At1g04850 (UBA domain-containing protein) in Arabidopsis thaliana

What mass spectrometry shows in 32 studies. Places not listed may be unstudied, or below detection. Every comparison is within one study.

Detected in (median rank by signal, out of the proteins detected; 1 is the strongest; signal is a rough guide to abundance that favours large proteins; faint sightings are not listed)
- mature pollen [no. 410 of 3700 (1 study)]
- cultured cells [no. 1200 of 4700 (2 studies, 630 to 1700)]
- dry seed [no. 1500 of 2800 (1 study)]
- seed [no. 2700 of 7800 (1 study)]
- whole plant [no. 2000 of 4500 (4 studies, 1400 to 2300)]
- seedling [no. 2100 of 4700 (8 studies, middle half 1800 to 2500)]
- leaf [no. 1800 of 3400 (4 studies, 1400 to 2300)]
- rosette [no. 1600 of 2500 (1 study)]
- leaf epidermis (Arabidopsis thaliana with Fusarium graminearum) [no. 2400 of 3600 (1 study)]
- shoot [no. 3100 of 4700 (2 studies, 1900 to 4300)]
- root [no. 3900 of 7100 (4 studies, 1600 to 4100)]

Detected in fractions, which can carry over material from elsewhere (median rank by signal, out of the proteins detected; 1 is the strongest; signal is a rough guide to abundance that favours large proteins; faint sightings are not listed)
- cell suspension culture, soluble fraction [no. 720 of 6000 (1 study)]

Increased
- 72 h vs 48 h after imbibition — seeds of Arabidopsis thaliana Col-0 — 4.5x (n=3)
- Cvi-0 vs Col-0, imbibed seeds, polysomal fraction — seeds of Arabidopsis thaliana accession Cvi-0 vs seeds of Arabidopsis thaliana accession Col-0 — 1.9x (n=3)

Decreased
- carbon starvation vs control with carbon — Arabidopsis thaliana Col-0 plants — 4.6x (n=4)
- carbon starvation vs control with carbon, in atg5 knockout — Arabidopsis thaliana plants — 1.6x (n=4)
- carbon starvation vs control with carbon, in atg7 knockout — Arabidopsis thaliana plants — 2.3x (n=4)
- carbon starvation vs control with carbon, in atg8 nine-gene mutant — Arabidopsis thaliana plants — 5x (n=4)

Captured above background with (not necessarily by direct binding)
- GBPL3-TurboID-3HA pull-down vs wild-type control pull-down — streptavidin pull-downs from biotin-treated 7-day-old Arabidopsis thaliana seedlings — 3.2x (n=2)

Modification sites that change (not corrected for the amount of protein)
- K182 ubiquitination (K-ε-GG) (AT1G04850): dexamethasone (10 µM, 6 h, VND7 induction) vs mock, in VND7-VP16-GR line — 10-day-old Arabidopsis thaliana seedlings — 2.5x higher (n=4)